## atp2a3, Calcium-transporting ATPase, Danio rerio

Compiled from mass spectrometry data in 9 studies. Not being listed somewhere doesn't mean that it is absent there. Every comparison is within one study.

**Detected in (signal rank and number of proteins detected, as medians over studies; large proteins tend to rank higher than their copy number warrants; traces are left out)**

- PAC2 cells: #1300 of 6400 (1 study)
- telencephalon: #450 of 700 (1 study)
- gastrointestinal tract: #910 of 1700 (1 study)
- atrium: #1900 of 5300 (1 study)
- sperm: #1900 of 4700 (1 study)
- larva: #2200 of 6000 (1 study)
- liver: #2800 of 5200 (1 study)
- larval trunk: #3100 of 5700 (1 study)
- ventricle: #3100 of 5000 (1 study)
- embryo: #3800 of 7700 (1 study)

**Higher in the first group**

- zebrafish PAC2 embryonic cell line cultured cells | day 28 (late stationary phase) vs day 4 (early exponential phase) | 2.2x (n=3)
- zebrafish PAC2 embryonic cell line cultured cells | day 18 (early stationary phase) vs day 7 (mid-exponential phase) | 2.5x (n=3)